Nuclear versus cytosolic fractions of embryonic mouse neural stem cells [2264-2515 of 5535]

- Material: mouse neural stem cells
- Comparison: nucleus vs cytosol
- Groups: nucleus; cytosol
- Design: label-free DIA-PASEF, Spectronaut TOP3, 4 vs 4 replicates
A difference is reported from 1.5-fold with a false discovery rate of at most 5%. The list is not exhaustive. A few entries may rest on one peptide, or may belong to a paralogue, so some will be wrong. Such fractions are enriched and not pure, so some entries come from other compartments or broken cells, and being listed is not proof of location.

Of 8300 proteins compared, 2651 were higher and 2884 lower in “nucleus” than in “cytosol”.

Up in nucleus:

| gene name | protein | factor | consistent replicates |
| --- | --- | --- | --- |
| Hm13 | Signal peptide peptidase | 3.7x | 4/4 |
| Rnf168 | E3 ubiquitin-protein ligase RNF168 | 3.7x | 4/4 |
| Daxx | Death domain-associated protein 6 | 3.7x | 4/4 |
| Nid1 | Nidogen-1 | 3.7x | 4/4 |
| Gtf3c4 | General transcription factor 3C polypeptide 4 | 3.7x | 4/4 |
| Nol10 | Nucleolar protein 10 | 3.7x | 4/4 |
| Pam16 | Mitochondrial import inner membrane translocase subunit TIM16 | 3.7x | 4/4 |
| Ptprj | Receptor-type tyrosine-protein phosphatase eta | 3.6x | 4/4 |
| Plxnb2 | Plexin-B2 | 3.6x | 4/4 |
| Srsf10 | Serine/arginine-rich splicing factor 10 | 3.6x | 4/4 |
| Aatf | Protein AATF | 3.6x | 4/4 |
| Rbm39 | RNA-binding protein 39 | 3.6x | 4/4 |
| Gtpbp8 | GTP-binding protein 8 | 3.6x | 4/4 |
| Phc1 | Polyhomeotic-like protein 1 | 3.6x | 4/4 |
| Cir1 | Corepressor interacting with RBPJ 1 | 3.6x | 4/4 |
| Pon3 | Serum paraoxonase/lactonase 3 | 3.6x | 4/4 |
| Cdca7 | Cell division cycle-associated protein 7 | 3.6x | 4/4 |
| Alg10b | Dol-P-Glc:Glc(2)Man(9)GlcNAc(2)-PP-Dol alpha-1,2-glucosyltransferase | 3.6x | 4/4 |
| Wdr5 | WD repeat-containing protein 5 | 3.6x | 4/4 |
| Pgrmc1 | Membrane-associated progesterone receptor component 1 | 3.6x | 4/4 |
| Zfta | Zinc finger translocation-associated protein | 3.6x | 4/4 |
| Ctnnb1 | Catenin beta-1 | 3.6x | 4/4 |
| Galnt2 | Polypeptide N-acetylgalactosaminyltransferase 2 | 3.6x | 4/4 |
| Uimc1 | BRCA1-A complex subunit RAP80 | 3.6x | 4/4 |
| Morc2a | ATPase MORC2A | 3.6x | 4/4 |
| Trip12 | E3 ubiquitin-protein ligase TRIP12 | 3.6x | 4/4 |
| Canx | Calnexin | 3.6x | 4/4 |
| Zhx2 | Zinc fingers and homeoboxes protein 2 | 3.6x | 4/4 |
| Tex10 | Testis-expressed protein 10 | 3.6x | 4/4 |
| Ppp1r3f | Protein phosphatase 1 regulatory subunit 3F | 3.6x | 3/3 |
| Usp1 | Ubiquitin carboxyl-terminal hydrolase 1 | 3.6x | 4/4 |
| Mcrs1 | Microspherule protein 1 | 3.6x | 4/4 |
| Prl | Prolactin | 3.6x | 4/4 |
| Parp1 | Poly [ADP-ribose] polymerase 1 | 3.6x | 4/4 |
| Tial1 | Nucleolysin TIAR | 3.6x | 4/4 |
| Cplane1 | Ciliogenesis and planar polarity effector 1 | 3.6x | 4/4 |
| Med8 | Mediator of RNA polymerase II transcription subunit 8 | 3.6x | 4/4 |
| Lamc1 | Laminin subunit gamma-1 | 3.6x | 4/4 |
| Col6a1 | Collagen alpha-1(VI) chain | 3.6x | 4/4 |
| Pex12 | Peroxisome assembly protein 12 | 3.6x | 4/4 |
| Cbll1 | E3 ubiquitin-protein ligase Hakai | 3.6x | 4/4 |
| Tmem128 | Transmembrane protein 128 | 3.6x | 4/4 |
| Eomes | Eomesodermin homolog | 3.6x | 4/4 |
| Pomk | Protein O-mannose kinase | 3.6x | 3/3 |
| Phf12 | PHD finger protein 12 | 3.6x | 4/4 |
| Tra2a | Transformer-2 protein homolog alpha | 3.6x | 4/4 |
| Hsd17b4 | Peroxisomal multifunctional enzyme type 2 | 3.6x | 4/4 |
| Anapc10 | Anaphase-promoting complex subunit 10 | 3.6x | 4/4 |
| Mtnap1 | Mitochondrial nucleoid-associated protein 1 | 3.6x | 4/4 |
| Kdsr | 3-ketodihydrosphingosine reductase | 3.6x | 4/4 |
| Kdm4b | Lysine-specific demethylase 4B | 3.5x | 4/4 |
| Prp4k | Serine/threonine-protein kinase PRP4 homolog | 3.5x | 4/4 |
| Pla2g6 | 85/88 kDa calcium-independent phospholipase A2 | 3.5x | 4/4 |
| Tmem176b | Transmembrane protein 176B | 3.5x | 4/4 |
| Neurod6 | Neurogenic differentiation factor 6 | 3.5x | 4/4 |
| Hnrnpu | Heterogeneous nuclear ribonucleoprotein U | 3.5x | 4/4 |
| Olfml2b | Olfactomedin-like protein 2B | 3.5x | 4/4 |
| Med13l | Mediator of RNA polymerase II transcription subunit 13-like | 3.5x | 4/4 |
| Tfip11 | Tuftelin-interacting protein 11 | 3.5x | 4/4 |
| Ints2 | Integrator complex subunit 2 | 3.5x | 4/4 |
| Tmem259 | Membralin | 3.5x | 4/4 |
| Taf8 | Transcription initiation factor TFIID subunit 8 | 3.5x | 4/4 |
| Derpc | Decreased expression in renal and prostate cancer protein | 3.5x | 4/4 |
| Noc4l | Nucleolar complex protein 4 homolog | 3.5x | 4/4 |
| Rpf2 | Ribosome production factor 2 homolog | 3.5x | 4/4 |
| Ano10 | Anoctamin-10 | 3.5x | 4/4 |
| Acsl5 | Long-chain-fatty-acid--CoA ligase 5 | 3.5x | 4/4 |
| Plpp3 | Phospholipid phosphatase 3 | 3.5x | 4/4 |
| Tmem132a | Transmembrane protein 132A | 3.5x | 4/4 |
| Lsg1 | Large subunit GTPase 1 homolog | 3.5x | 4/4 |
| Klf3 | Krueppel-like factor 3 | 3.5x | 4/4 |
| Rrp36 | Ribosomal RNA processing protein 36 homolog | 3.5x | 4/4 |
| Asxl3 | Putative Polycomb group protein ASXL3 | 3.5x | 4/4 |
| Cpsf7 | Cleavage and polyadenylation specificity factor subunit 7 | 3.5x | 4/4 |
| Extl3 | Exostosin-like 3 | 3.5x | 4/4 |
| Nfrkb | Nuclear factor related to kappa-B-binding protein | 3.5x | 4/4 |
| Nacc1 | Nucleus accumbens-associated protein 1 | 3.5x | 4/4 |
| Gtf3c5 | General transcription factor 3C polypeptide 5 | 3.5x | 4/4 |
| Chic2 | Cysteine-rich hydrophobic domain-containing protein 2 | 3.5x | 4/4 |
| Hnrnpdl | Heterogeneous nuclear ribonucleoprotein D-like | 3.5x | 4/4 |
| Pak4 | Serine/threonine-protein kinase PAK 4 | 3.5x | 4/4 |
| Znf318 | Zinc finger protein 318 | 3.5x | 4/4 |
| Luc7l3 | Luc7-like protein 3 | 3.5x | 4/4 |
| Tor1aip2 | Torsin-1A-interacting protein 2 | 3.5x | 3/3 |
| Klhl7 | Kelch-like protein 7 | 3.5x | 4/4 |
| Ankle1 | Ankyrin repeat and LEM domain-containing protein 1 | 3.5x | 2/2 |
| Supv3l1 | ATP-dependent RNA helicase SUPV3L1, mitochondrial | 3.5x | 4/4 |
| Fsaf1 | 40S small subunit processome assembly factor 1 | 3.5x | 4/4 |
| Mcam | Cell surface glycoprotein MUC18 | 3.5x | 4/4 |
| Hmg20b | SWI/SNF-related matrix-associated actin-dependent regulator of chromatin subfamily E member 1-related | 3.5x | 4/4 |
| Cpsf2 | Cleavage and polyadenylation specificity factor subunit 2 | 3.5x | 4/4 |
| Ptpn1 | Tyrosine-protein phosphatase non-receptor type 1 | 3.5x | 4/4 |
| Celsr1 | Cadherin EGF LAG seven-pass G-type receptor 1 | 3.5x | 4/4 |
| Paf1 | RNA polymerase II-associated factor 1 homolog | 3.5x | 4/4 |
| Knl1 | Outer kinetochore KNL1 complex subunit KNL1 | 3.5x | 4/4 |
| Rrbp1 | Ribosome-binding protein 1 | 3.5x | 4/4 |
| Urb1 | Nucleolar pre-ribosomal-associated protein 1 | 3.5x | 4/4 |
| Znf664 | Zinc finger protein 664 | 3.4x | 4/4 |
| Reep4 | Receptor expression-enhancing protein 4 | 3.4x | 4/4 |
| Rlim | E3 ubiquitin-protein ligase RLIM | 3.4x | 4/4 |
| Snrnp35 | U11/U12 small nuclear ribonucleoprotein 35 kDa protein | 3.4x | 4/4 |
| Spindoc | Spindlin interactor and repressor of chromatin-binding protein | 3.4x | 4/4 |
| Pdia5 | Protein disulfide-isomerase A5 | 3.4x | 4/4 |
| Tmem33 | Transmembrane protein 33 | 3.4x | 4/4 |
| Rbm19 | Probable RNA-binding protein 19 | 3.4x | 4/4 |
| Tor1a | Torsin-1A | 3.4x | 4/4 |
| Aff3 | AF4/FMR2 family member 3 | 3.4x | 4/4 |
| Alyref2 | Aly/REF export factor 2 | 3.4x | 4/4 |
| Tmem231 | Transmembrane protein 231 | 3.4x | 4/4 |
| Hadhb | Trifunctional enzyme subunit beta, mitochondrial | 3.4x | 4/4 |
| Pias2 | E3 SUMO-protein ligase PIAS2 | 3.4x | 4/4 |
| Vangl2 | Vang-like protein 2 | 3.4x | 4/4 |
| Cntnap2 | Contactin-associated protein-like 2 | 3.4x | 4/4 |
| Zc3h11a | Zinc finger CCCH domain-containing protein 11A | 3.4x | 4/4 |
| Fbxo38 | F-box only protein 38 | 3.4x | 4/4 |
| Maz | Myc-associated zinc finger protein | 3.4x | 4/4 |
| Slc2a1 | Solute carrier family 2, facilitated glucose transporter member 1 | 3.4x | 4/4 |
| Gorab | RAB6-interacting golgin | 3.4x | 4/4 |
| Usp6nl | USP6 N-terminal-like protein | 3.4x | 4/4 |
| Sun1 | SUN domain-containing protein 1 | 3.4x | 4/4 |
| Foxk2 | Forkhead box protein K2 | 3.4x | 4/4 |
| Chml | Rab proteins geranylgeranyltransferase component A 2 | 3.4x | 3/3 |
| Slitrk2 | SLIT and NTRK-like protein 2 | 3.4x | 3/3 |
| Rrp12 | RRP12-like protein | 3.4x | 4/4 |
| Tra2b | Transformer-2 protein homolog beta | 3.4x | 4/4 |
| Bud31 | Protein BUD31 homolog | 3.4x | 4/4 |

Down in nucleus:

| symbol | name | factor | consistent replicates |
| --- | --- | --- | --- |
| Rps17 | Small ribosomal subunit protein eS17 | 5.1x | 4/4 |
| Cog5 | Conserved oligomeric Golgi complex subunit 5 | 5.1x | 3/3 |
| Tm4sf4 | Transmembrane 4 L6 family member 4 | 5.1x | 2/2 |
| Cdc37l1 | Hsp90 co-chaperone Cdc37-like 1 | 5.1x | 2/2 |
| Dna2 | DNA replication ATP-dependent helicase/nuclease DNA2 | 5.1x | 4/4 |
| Sgsm1 | Small G protein signaling modulator 1 | 5.1x | 2/2 |
| Szt2 | KICSTOR complex protein SZT2 | 5.1x | 4/4 |
| Rabl2 | Rab-like protein 2A | 5.1x | 4/4 |
| Lrrc14 | Leucine-rich repeat-containing protein 14 | 5.1x | 2/2 |
| Rpl17 | Large ribosomal subunit protein uL22 | 5.1x | 4/4 |
| Vps36 | Vacuolar protein-sorting-associated protein 36 | 5.1x | 4/4 |
| Focad | Focadhesin | 5.1x | 4/4 |
| Rpl21 | Large ribosomal subunit protein eL21 | 5.1x | 4/4 |
| Pja2 | E3 ubiquitin-protein ligase Praja-2 | 5x | 3/3 |
| Trafd1 | TRAF-type zinc finger domain-containing protein 1 | 5x | 3/3 |
| Calcoco1 | Calcium-binding and coiled-coil domain-containing protein 1 | 5x | 4/4 |
| Snx2 | Sorting nexin-2 | 5x | 4/4 |
| Rpl34 | Large ribosomal subunit protein eL34 | 5x | 4/4 |
| Rela | Transcription factor p65 | 5x | 4/4 |
| Ctu2 | Cytoplasmic tRNA 2-thiolation protein 2 | 5x | 4/4 |
| Tubb4b | Tubulin beta-4B chain | 5x | 4/4 |
| Stat1 | Signal transducer and activator of transcription 1 | 5x | 4/4 |
| Chn1 | N-chimaerin | 5x | 4/4 |
| Map3k4 | Mitogen-activated protein kinase kinase kinase 4 | 5x | 4/4 |
| Nedd4l | E3 ubiquitin-protein ligase NEDD4-like | 5x | 4/4 |
| Dennd10 | DENN domain-containing protein 10 | 5x | 4/4 |
| Ppp3cb | Serine/threonine-protein phosphatase 2B catalytic subunit beta isoform | 5x | 4/4 |
| Cenpk | Centromere protein K | 5x | 4/4 |
| Pik3ca | Phosphatidylinositol 4,5-bisphosphate 3-kinase catalytic subunit alpha isoform | 5x | 3/3 |
| Tbc1d15 | TBC1 domain family member 15 | 5x | 4/4 |
| Rpl30 | Large ribosomal subunit protein eL30 | 5x | 4/4 |
| Usp9x | Ubiquitin carboxyl-terminal hydrolase 9X | 5x | 4/4 |
| Pcmtd2 | Protein-L-isoaspartate O-methyltransferase domain-containing protein 2 | 5x | 2/2 |
| Tcp11l1 | T-complex protein 11-like protein 1 | 5x | 4/4 |
| Vcpip1 | Deubiquitinating protein VCPIP1 | 5x | 4/4 |
| Rpl26 | Large ribosomal subunit protein uL24 | 5x | 4/4 |
| Plin3 | Perilipin-3 | 5x | 4/4 |
| Vac14 | Protein VAC14 homolog | 5x | 4/4 |
| Ccnd2 | G1/S-specific cyclin-D2 | 5x | 4/4 |
| Frem2 | FRAS1-related extracellular matrix protein 2 | 5x | 4/4 |
| Tbce | Tubulin-specific chaperone E | 4.9x | 4/4 |
| Ppp3r1 | Calcineurin subunit B type 1 | 4.9x | 4/4 |
| Asl | Argininosuccinate lyase | 4.9x | 3/3 |
| Urgcp | Up-regulator of cell proliferation | 4.9x | 2/2 |
| Pbdc1 | Protein PBDC1 | 4.9x | 4/4 |
| Q3TTL0 | Uncharacterized protein C3orf38 homolog | 4.9x | 4/4 |
| Zfand1 | AN1-type zinc finger protein 1 | 4.9x | 4/4 |
| Tnpo3 | Transportin-3 | 4.9x | 4/4 |
| Sri | Sorcin | 4.9x | 4/4 |
| Aspm | Abnormal spindle-like microcephaly-associated protein homolog | 4.9x | 3/3 |
| Cyria | CYFIP-related Rac1 interactor A | 4.9x | 3/3 |
| Rnf126 | E3 ubiquitin-protein ligase RNF126 | 4.9x | 4/4 |
| Psmf1 | Proteasome inhibitor PI31 subunit | 4.9x | 4/4 |
| Commd7 | COMM domain-containing protein 7 | 4.9x | 4/4 |
| Gins2 | DNA replication complex GINS protein PSF2 | 4.9x | 4/4 |
| Tle1 | Transducin-like enhancer protein 1 | 4.9x | 4/4 |
| Lrrc20 | Leucine-rich repeat-containing protein 20 | 4.9x | 3/3 |
| Rps2 | Small ribosomal subunit protein uS5 | 4.9x | 4/4 |
| Aldoc | Fructose-bisphosphate aldolase C | 4.9x | 4/4 |
| Tubb4a | Tubulin beta-4A chain | 4.9x | 4/4 |
| Stub1 | E3 ubiquitin-protein ligase CHIP | 4.8x | 4/4 |
| Eif3b | Eukaryotic translation initiation factor 3 subunit B | 4.8x | 4/4 |
| Nt5c2 | Cytosolic purine 5'-nucleotidase | 4.8x | 4/4 |
| Ca2 | Carbonic anhydrase 2 | 4.8x | 4/4 |
| Ube2t | Ubiquitin-conjugating enzyme E2 T | 4.8x | 4/4 |
| Ercc6l | DNA excision repair protein ERCC-6-like | 4.8x | 4/4 |
| Ufc1 | Ubiquitin-fold modifier-conjugating enzyme 1 | 4.8x | 4/4 |
| Nufip2 | FMR1-interacting protein NUFIP2 | 4.8x | 4/4 |
| R3hcc1 | R3H and coiled-coil domain-containing protein 1 | 4.8x | 4/4 |
| Dph1 | 2-(3-amino-3-carboxypropyl)histidine synthase subunit 1 | 4.8x | 2/2 |
| Hexim1 | Protein HEXIM1 | 4.8x | 4/4 |
| Trim44 | Tripartite motif-containing protein 44 | 4.8x | 4/4 |
| Rnaseh2c | Ribonuclease H2 subunit C | 4.8x | 4/4 |
| Dus3l | tRNA-dihydrouridine(47) synthase [NAD(P)(+)]-like | 4.8x | 4/4 |
| Pik3c3 | Phosphatidylinositol 3-kinase catalytic subunit type 3 | 4.8x | 4/4 |
| Unk | RING finger protein unkempt homolog | 4.8x | 4/4 |
| Gripap1 | GRIP1-associated protein 1 | 4.8x | 4/4 |
| Ncan | Neurocan core protein | 4.8x | 4/4 |
| Rpl13 | Large ribosomal subunit protein eL13 | 4.8x | 4/4 |
| Dusp12 | Dual specificity protein phosphatase 12 | 4.8x | 3/3 |
| Hspbp1 | Hsp70-binding protein 1 | 4.8x | 4/4 |
| Mef2a | Myocyte-specific enhancer factor 2A | 4.8x | 3/3 |
| Alkbh8 | tRNA (carboxymethyluridine(34)-5-O)-methyltransferase ALKBH8 | 4.8x | 3/3 |
| Gpsm1 | G-protein-signaling modulator 1 | 4.7x | 4/4 |
| Trip13 | Pachytene checkpoint protein 2 homolog | 4.7x | 4/4 |
| Zfand2b | AN1-type zinc finger protein 2B | 4.7x | 2/2 |
| Mtmr7 | Phosphatidylinositol-3-phosphate phosphatase MTMR7 | 4.7x | 3/3 |
| Snx6 | Sorting nexin-6 | 4.7x | 4/4 |
| Grcc10 | Protein C10 | 4.7x | 4/4 |
| Mindy2 | Ubiquitin carboxyl-terminal hydrolase MINDY-2 | 4.7x | 3/3 |
| Atp6v1e1 | V-type proton ATPase subunit E 1 | 4.7x | 4/4 |
| Yrdc | Threonylcarbamoyl-AMP synthase | 4.7x | 3/3 |
| Recql5 | ATP-dependent DNA helicase Q5 | 4.7x | 4/4 |
| Eif4a2 | Eukaryotic initiation factor 4A-II | 4.7x | 4/4 |
| Ttc38 | Tetratricopeptide repeat protein 38 | 4.7x | 3/3 |
| Rpl18a | Large ribosomal subunit protein eL20 | 4.7x | 4/4 |
| Dnal4 | Dynein axonemal light chain 4 | 4.7x | 4/4 |
| Tsr1 | Pre-rRNA-processing protein TSR1 homolog | 4.7x | 4/4 |
| Hectd3 | E3 ubiquitin-protein ligase HECTD3 | 4.7x | 4/4 |
| Pdcd2 | Programmed cell death protein 2 | 4.7x | 4/4 |
| Trappc12 | Trafficking protein particle complex subunit 12 | 4.7x | 4/4 |
| Mical1 | [F-actin]-monooxygenase MICAL1 | 4.7x | 4/4 |
| Rps6 | Small ribosomal subunit protein eS6 | 4.7x | 4/4 |
| Pgm3 | Phosphoacetylglucosamine mutase | 4.7x | 4/4 |
| Eif2s3x | Eukaryotic translation initiation factor 2 subunit 3, X-linked | 4.7x | 4/4 |
| Map1lc3a | Microtubule-associated protein 1 light chain 3 alpha | 4.7x | 4/4 |
| Xylb | Xylulose kinase | 4.7x | 3/3 |
| Chkb | Choline/ethanolamine kinase | 4.6x | 3/3 |
| Ugp2 | UTP--glucose-1-phosphate uridylyltransferase | 4.6x | 4/4 |
| Phka1 | Phosphorylase b kinase regulatory subunit alpha, skeletal muscle isoform | 4.6x | 3/3 |
| Cog3 | Conserved oligomeric Golgi complex subunit 3 | 4.6x | 4/4 |
| Cluh | Clustered mitochondria protein homolog | 4.6x | 4/4 |
| Recql4 | ATP-dependent DNA helicase Q4 | 4.6x | 4/4 |
| Nhlrc2 | NHL repeat-containing protein 2 | 4.6x | 2/2 |
| Akt1s1 | Proline-rich AKT1 substrate 1 | 4.6x | 4/4 |
| Tnfaip8l1 | Tumor necrosis factor alpha-induced protein 8-like protein 1 | 4.6x | 4/4 |
| Elp2 | Elongator complex protein 2 | 4.6x | 4/4 |
| Ankrd10 | Ankyrin repeat domain-containing protein 10 | 4.6x | 4/4 |
| Nagk | N-acetyl-D-glucosamine kinase | 4.6x | 3/3 |
| Marf1 | Meiosis regulator and mRNA stability factor 1 | 4.6x | 4/4 |
| Ostf1 | Osteoclast-stimulating factor 1 | 4.6x | 3/3 |
| Maea | E3 ubiquitin-protein transferase MAEA | 4.6x | 4/4 |
| Bcl10 | B-cell lymphoma/leukemia 10 | 4.6x | 2/2 |
| Rps3a | Small ribosomal subunit protein eS1 | 4.6x | 4/4 |
| Hspa14 | Heat shock 70 kDa protein 14 | 4.6x | 4/4 |
| Impdh1 | Inosine-5'-monophosphate dehydrogenase 1 | 4.6x | 3/3 |